## Rnaseh2a (Ribonuclease H2 subunit A) in Mus musculus

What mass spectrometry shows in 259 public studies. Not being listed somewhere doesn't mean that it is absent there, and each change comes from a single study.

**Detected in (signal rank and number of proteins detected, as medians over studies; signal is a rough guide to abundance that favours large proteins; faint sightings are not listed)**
- primary myoblasts [no. 480 of 6000 (1 study)]
- quadriceps muscle [no. 840 of 4000 (1 study)]
- pluripotent stem cells [no. 1200 of 7000 (1 study)]
- preCFU-E bone marrow progenitors [no. 1100 of 4400 (1 study)]
- preMegE bone marrow progenitors [no. 1000 of 4200 (1 study)]
- pancreatic epithelial cells [no. 1300 of 5400 (1 study)]
- thymus [no. 1600 of 7800 (3 studies, 1000 to 2900)]
- E0771 cells [no. 1500 of 6000 (1 study)]
- bone marrow pro/pre-B cells [no. 1200 of 4200 (1 study)]
- activated splenocytes [no. 1400 of 5000 (1 study)]
- neuroblastoma tumor [no. 1800 of 8200 (2 studies, 1600 to 2000)]
- spermatocytes [no. 1700 of 7000 (1 study)]
- T cells [no. 1600 of 6100 (3 studies, 1500 to 2000)]
- blood progenitor cells [no. 1900 of 8300 (1 study)]
- AML cells [no. 1500 of 5600 (1 study)]
- fetal liver HSPCs [no. 1300 of 3800 (1 study)]
- CGR8 cells [no. 1800 of 6000 (1 study)]
- Hoxb8-FL cells [no. 1200 of 2600 (1 study)]
- CD8+ T cells [no. 1900 of 6500 (14 studies, middle half 1600 to 2200)]
- neocortex [no. 1700 of 5100 (1 study)]
- Ba/F3 cells [no. 1600 of 4900 (3 studies, 1600 to 2400)]
- LSK hematopoietic stem and progenitor cells [no. 920 of 1500 (1 study)]
- femur [no. 1900 of 6200 (1 study)]
- bone marrow monocytes [no. 1500 of 4100 (1 study)]
- forearm bone [no. 1900 of 6400 (1 study)]
- CD4+ T cells [no. 2000 of 7100 (7 studies, 1100 to 3900)]
- bone marrow [no. 2200 of 7600 (2 studies, 1800 to 2500)]
- embryonic cerebral cortex [no. 2000 of 6200 (2 studies, 1700 to 2300)]
- BV-2 cells [no. 2000 of 6000 (5 studies, 1300 to 2500)]
- cytotoxic T cells [no. 2100 of 6600 (5 studies, 1400 to 2100)]
- pelvis [no. 2000 of 6100 (1 study)]
- splenic red pulp macrophages [no. 2100 of 6400 (1 study)]
- embryo [no. 2000 of 5700 (1 study)]
- embryonic stem cells [no. 1900 of 5000 (24 studies, middle half 1600 to 2200)]
- hematopoietic progenitor cells [no. 2200 of 6600 (1 study)]
- somites [no. 2400 of 7500 (1 study)]
- spleen [no. 2300 of 6600 (11 studies, middle half 1800 to 3200)]
- retinal progenitor cells [no. 1900 of 4700 (1 study)]
- leukemia stem cells [no. 2200 of 6100 (2 studies, 1500 to 2800)]
- anterior presomitic mesoderm [no. 2400 of 7500 (1 study)]
- T-cell blasts [no. 1800 of 4100 (1 study)]
- head [no. 2200 of 5800 (1 study)]
- spleen T cells [no. 1700 of 3300 (1 study)]
- spleen B cells [no. 2200 of 5900 (2 studies, 2000 to 2500)]
- lymph node T cells [no. 2400 of 7000 (1 study)]
- hematopoietic stem cells [no. 2100 of 5100 (2 studies, 900 to 3300)]
- spermatogonia [no. 2300 of 5900 (2 studies, 1900 to 2700)]
- bone marrow inflammatory monocytes [no. 2400 of 6700 (1 study)]
- posterior presomitic mesoderm [no. 2600 of 7400 (1 study)]
- blastocyst [no. 2000 of 4400 (3 studies, 2000 to 4100)]
- IMG microglial cells [no. 2700 of 7700 (2 studies, 2300 to 3100)]
- Hoxb8 progenitor cells [no. 2100 of 4800 (1 study)]
- immortalized macrophages [no. 2200 of 4900 (1 study)]
- neural stem cells [no. 2000 of 4000 (3 studies, 1200 to 2700)]
- spinal cord stem cell cultures [no. 2200 of 4900 (1 study)]
- N9 microglia [no. 2500 of 6300 (1 study)]
- MutuDC cells [no. 2600 of 6400 (1 study)]
- bone marrow neutrophils [no. 2000 of 3800 (2 studies, 1600 to 2300)]
- embryo head [no. 2800 of 7400 (1 study)]
- cardiac outflow tract [no. 2600 of 6200 (1 study)]
- macrophages [no. 2400 of 5500 (2 studies, 1900 to 3000)]
- NIH-3T3 cells [no. 2700 of 6800 (3 studies, 2300 to 2900)]
- B cells [no. 2600 of 6000 (3 studies, 2200 to 2600)]
- colon (Mus musculus with Citrobacter rodentium) [no. 2300 of 4700 (1 study)]
- ovary [no. 2800 of 6900 (2 studies, 2000 to 3500)]
- lung neutrophils [no. 2100 of 4000 (2 studies, 2000 to 2300)]
- immortalized bone marrow-derived macrophages [no. 2200 of 4400 (5 studies, 1600 to 2600)]
- activated CD4+ T cells [no. 2300 of 4600 (2 studies, 2200 to 2300)]
- activated B cells [no. 3000 of 7800 (2 studies, 2800 to 3200)]
- natural killer cells [no. 2300 of 4600 (2 studies, 1500 to 3000)]
- embryonic fibroblasts [no. 2800 of 6500 (16 studies, middle half 2200 to 3500)]
- BMA3.1A7 cells [no. 2600 of 5500 (1 study)]
- LLC cells [no. 2600 of 5500 (1 study)]
- Th17 cells [no. 2000 of 3100 (1 study)]
- C2C12 cells [no. 3000 of 7200 (1 study)]
- calvaria [no. 2400 of 4600 (1 study)]
- B16 cells [no. 2700 of 5600 (1 study)]
- ML-1 cells [no. 3000 of 7000 (1 study)]
- intestinal crypts [no. 2300 of 4100 (1 study)]
- gastruloids [no. 2600 of 5000 (1 study)]
- microglia [no. 3000 of 6700 (4 studies, 2400 to 4100)]
- bone marrow-derived macrophages [no. 2900 of 6300 (6 studies, 2100 to 4100)]
- pancreatic cancer cells [no. 3100 of 7100 (1 study)]
- GT1-7 cells [no. 2300 of 3700 (1 study)]
- Hoxb8-derived neutrophils [no. 2300 of 3900 (1 study)]
- B16-F10 cells [no. 3300 of 7400 (1 study)]
- blood basophils [no. 2300 of 3700 (1 study)]
- glomeruli [no. 3800 of 9700 (1 study)]
- glomerulus [no. 3100 of 6300 (1 study)]
- spinal cord neural stem cells [no. 2900 of 5400 (1 study)]
- mast cells [no. 3200 of 6600 (1 study)]
- marginal zone B cells [no. 2800 of 4900 (1 study)]
- splenic marginal zone B cells [no. 2800 of 4900 (1 study)]
- lung tumor [no. 2800 of 5000 (2 studies, 2600 to 3000)]
- preosteoclasts [no. 3000 of 5600 (1 study)]
- kidney [no. 3300 of 6800 (5 studies, 2000 to 4700)]
- colon [no. 3800 of 8800 (3 studies, 3200 to 5200)]
- peritoneal macrophages [no. 3400 of 6800 (1 study)]
- CLU177 cells [no. 2600 of 4100 (1 study)]
- cortical neurons [no. 3000 of 5500 (4 studies, 2600 to 3800)]
- cortical neurons (Mus musculus with West Nile virus) [no. 2900 of 4800 (1 study)]
- alveolar macrophages [no. 2700 of 4000 (1 study)]
- small cell lung cancer cells [no. 3300 of 5700 (1 study)]
- NSC-34 cells [no. 3400 of 6300 (1 study)]
- MIN6 cells [no. 3300 of 5600 (2 studies, 1900 to 4600)]
- γδT17 cells [no. 3400 of 6100 (1 study)]
- Th2 cells [no. 3800 of 7200 (2 studies, 3200 to 4300)]
- intestine [no. 3900 of 7800 (2 studies, 2900 to 4900)]
- small intestine [no. 3700 of 6900 (1 study)]
- Hepa 1-6 cells [no. 3500 of 6100 (2 studies, 1800 to 5100)]
- muscle stem cells [no. 3500 of 5900 (2 studies, 3100 to 3900)]
- testis [no. 4000 of 7800 (4 studies, 2300 to 4300)]
- RAW264.7 cells [no. 3300 of 5300 (3 studies, 3100 to 3600)]
- pancreatic islets [no. 3900 of 7200 (2 studies, 2300 to 5600)]
- pancreatic cancer organoids [no. 3400 of 5100 (1 study)]
- round spermatids [no. 3700 of 6100 (2 studies, 2900 to 4600)]
- lung [no. 4500 of 8800 (4 studies, 2700 to 5100)]
- colon epithelial cells [no. 3300 of 4700 (3 studies, 3100 to 5100)]
- mIMCD-3 cells [no. 3400 of 5100 (2 studies, 3100 to 3700)]
- fibroblasts [no. 4000 of 6400 (2 studies, 2800 to 5100)]
- spinal cord macrophages [no. 4600 of 8400 (1 study)]
- skin fibroblasts [no. 3700 of 5400 (1 study)]
- gonadal white adipocytes [no. 4500 of 7600 (1 study)]
- liver sinusoidal endothelial cells [no. 4200 of 6500 (1 study)]
- kidney glomerulus [no. 4900 of 8800 (1 study)]
- paw skin [no. 4400 of 6900 (2 studies, 4300 to 4500)]
- liver [no. 4300 of 6500 (15 studies, middle half 3100 to 4900)]
- cerebellum [no. 4400 of 6900 (1 study)]
- retina [no. 4200 of 6100 (1 study)]
- intestinal epithelial cells [no. 4800 of 7300 (1 study)]
- hepatoma cells [no. 5300 of 8600 (1 study)]
- hippocampal neurons [no. 5300 of 8000 (1 study)]
- forebrain [no. 5300 of 7600 (1 study)]

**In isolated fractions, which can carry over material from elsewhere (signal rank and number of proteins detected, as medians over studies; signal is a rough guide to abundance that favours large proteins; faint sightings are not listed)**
- embryonic stem cells, nucleus [no. 1200 of 4200 (1 study)]
- bone marrow, membranes [no. 1800 of 8500 (1 study)]
- bone marrow, cytoplasm [no. 2100 of 8000 (1 study)]

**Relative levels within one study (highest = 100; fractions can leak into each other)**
- thymus 100, spleen 36
- BV-2 cells 100, microglia 56, cultured microglia 3
- bone marrow 100, spleen 91, large intestine 30, stomach 21, down to liver 12
- fractions of neural stem cells: cytosol 100, whole 78, nucleus 33

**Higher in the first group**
- 8-cell embryo vs 4-cell embryo, in mouse oocytes and preimplantation embryos: quantified only in 8-cell (n=3)
- anti-CD40 (40 h) vs naive, in B cells purified from lymph nodes of adult C57BL/6 mice: 1.5x (n=3)
- anti-CD40 + IL-4 (40 h) vs naive, in B cells purified from lymph nodes of adult C57BL/6 mice: 1.7x (n=3)
- anti-IgM (40 h) vs naive, in B cells purified from lymph nodes of adult C57BL/6 mice: 2x (n=3)
- anti-IgM + anti-CD40 (40 h) vs naive, in B cells purified from lymph nodes of adult C57BL/6 mice: 2.1x (n=3); this study has 2 more such comparisons
- blastocyst vs full-grown oocyte, in blastocysts from C57BL/6J female x PWK/PhJ male mice, cultured in vitro from 8-cell embryos vs full-grown oocytes of C57BL/6J female mice: quantified only in Blastocyst (n=2)
- LPS (24 h) vs untreated, wild type, in bone marrow-derived macrophages from mice: 3x (n=3)
- LPS (48 h) vs untreated, wild type, in bone marrow-derived macrophages from mice: 4.6x (n=3)
- LPS (10 ng/ml, 24 h) vs untreated, in bone marrow-derived macrophages differentiated in vitro with M-CSF from C57BL/6J mice: 1.9x (n=4)
- CD3/CD28 stimulation for 48 h vs not stimulated, Foxk1 knockout, in CD8+ T cells from wild-type mice: 1.7x (n=4)
- day 3 vs day 0 of reprogramming, wild-type, in mouse embryonic fibroblasts and early iPSC colonies during reprogramming with Yamanaka factors: 2.1x (n=3)
- 2i + LIF medium vs serum + LIF medium, in chromatin purified by SPACE from 46C mouse embryonic stem cells: 2.2x (n=2)
- LPS (24 h) vs untreated, in immortalized mouse macrophages (wild type): 2x (n=3)
- LPS (24 h) vs untreated, in MARCKS knockout cells, in immortalized mouse macrophages with CRISPR MARCKS knockout: 2.1x (n=3)
- APP NL-G-F knock-in vs wild type, 12 months old, in CD11b-positive microglia isolated from cerebrum of mice: 2.7x (n=3)
- 24 h activation with anti-CD3/CD28 vs resting, young mice, in naive CD4+ T cells purified from spleens of mice: 2x (n=3)
- Pkp2 conditional knockout vs control, in right ventricle of mice: 1.5x (n=5)
- round spermatids vs late diplotene spermatocytes, in sorted male germ cells from mouse testis: 1.8x (n=3)
- spared nerve injury vs sham surgery, 14 days after, in sciatic nerve of 4-week-old female mice: quantified only in female 4w SNI d14 (n=5)
- spared nerve injury vs sham surgery, 14 days after, in sciatic nerve of 4-week-old male mice: quantified only in male 4w SNI d14 (n=6)

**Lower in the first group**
- TLR9 ligand added vs none, in wild-type B cells stimulated with anti-IgM and anti-CD40, in splenic CD23+ B cells from mice, purified and stimulated in vitro: 1.4x (n=4)
- TLR9 ligand added vs none, in Rock1 knockout B cells stimulated with anti-IgM and anti-CD40, in splenic CD23+ B cells from mice, purified and stimulated in vitro: 1.4x (n=4)
- Compound 27 Elovl1 inhibitor (5 days) vs vehicle, in cytoplasmic fraction of bone marrow cells from INR leukemic mice co-cultured with bone marrow endothelial cells: 1.9x (n=3)
- Compound 27 Elovl1 inhibitor (7 days) vs vehicle, in membrane fraction of bone marrow cells from INR leukemic mice co-cultured with bone marrow endothelial cells: 3.3x (n=3)
- CD3/CD28 activation for 48 h vs non-stimulated, empty vector, in primary CD4+ T cells from mice transduced with an empty vector: 1.6x (n=4)
- CYLD-deficient vs wild-type, day 3 of reprogramming, in mouse embryonic fibroblasts and early iPSC colonies during reprogramming with Yamanaka factors: 4.5x (n=3)
- CYLD-deficient vs wild-type, day 4 of reprogramming, in mouse embryonic fibroblasts and early iPSC colonies during reprogramming with Yamanaka factors: 3.9x (n=3)
- 48 h of epiblast-like cell induction vs untreated, in mouse embryonic stem cells (E14TG2a) differentiated towards epiblast-like cells: 1.7x (n=4)
- 72 h of epiblast-like cell induction vs untreated, in mouse embryonic stem cells (E14TG2a) differentiated towards epiblast-like cells: 1.7x (n=4)
- serum/LIF steady state vs 2iL ground state, in mouse E14Tg2a embryonic stem cells: 1.8x (n=3)
- epiblast-like stem cells (72 h) vs 2iL ground state, in mouse E14Tg2a embryonic stem cells: 1.6x (n=3)
- 2iL to serum/LIF for 1 day vs 2iL, in mouse E14Tg2a embryonic stem cells: 1.8x (n=3)
- 2iL to serum/LIF for 3 days vs 2iL, in mouse E14Tg2a embryonic stem cells: 1.7x (n=3)
- 2iL to serum/LIF for 7 days vs 2iL, in mouse E14Tg2a embryonic stem cells: 1.6x (n=3)
- dTAG-V1 (24 h) vs DMSO, in ZFP143-FKBP knock-in E14 mouse embryonic stem cells: 1.6x (n=4)
- Ctu1 knockout vs control, both with 50 nM rapamycin, in mouse EPP2 pancreatic cancer cells with doxycycline-induced Cas9: 1.6x (n=5)
- Elp3 knockout vs control, both with 50 nM rapamycin, in mouse EPP2 pancreatic cancer cells with doxycycline-induced Cas9: 1.7x (n=5)
- Pam3CSK4 (100 ng/mL, 6 h) vs untreated, in immortalized bone-marrow-derived macrophages from mice: 1.9x (n=3)
- extracellular Kdo2-lipid A (1 ng/mL, 24 h) vs untreated, in immortalized bone-marrow-derived macrophages from mice: 1.8x (n=3)
- Pam3CSK4 priming then transfected Kdo2-lipid A vs untreated, in immortalized bone-marrow-derived macrophages from mice: 1.6x (n=3)
- Pam3CSK4 priming then transfected lipid IVa vs untreated, in immortalized bone-marrow-derived macrophages from mice: 1.6x (n=3)
- 4 weeks vs 1 week of age, in kidney of C57BL/6J mice: 2x (n=10)
- osmotic stress (sucrose 450 mosm/L, 24 h) vs control medium, both mock transfected, in mouse embryonic fibroblast (MEF) cells: 3.3x (n=5)
- osmotic stress (sucrose 450 mosm/L, 24 h) vs control medium, both Bpgm knockdown, in mouse embryonic fibroblast (MEF) cells: 2.2x (n=5)
- P0 vs E17, in neocortex lysate of CD-1 mice: 2.1x (n=3)
- LPS vs untreated, in ROSA control knockout cells, in RAW264.7-Dox-Cas9 mouse macrophage cells with Cas9 induced by doxycycline: 1.8x (n=3)
- zygotene vs leptotene spermatocytes, in sorted male germ cells from mouse testis: 2.1x (n=3)
- 4 weeks vs 1 week of age, in spleen of C57BL/6J mice: 1.7x (n=10)
- 8 weeks vs 4 weeks of age, in spleen of C57BL/6J mice: 1.5x (n=10)
- cold (5 °C) vs thermoneutral (30 °C), 3 weeks, in subcutaneous white adipose tissue of male C57BL/6J mice: 1.7x (n=5)

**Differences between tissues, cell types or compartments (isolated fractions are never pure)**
- dorsal spinal cord vs dorsal root ganglia, in Mus musculus: quantified only in Spinal cord (n=6)
- nucleus vs whole cell input, in mouse neural stem cells: 2.4x lower (n=4)
- nucleus vs cytosol, in mouse neural stem cells: 3.2x lower (n=4)
- TIS vs parental cell lysate, in Mus musculus T-cell blasts: quantified only in CD8 T cells (n=3)
- exosomes vs parental cell lysate, in Mus musculus T-cell blasts: 7.8x lower (n=3)
- thymus vs spleen, in Mus musculus: 2.4x higher (n=3)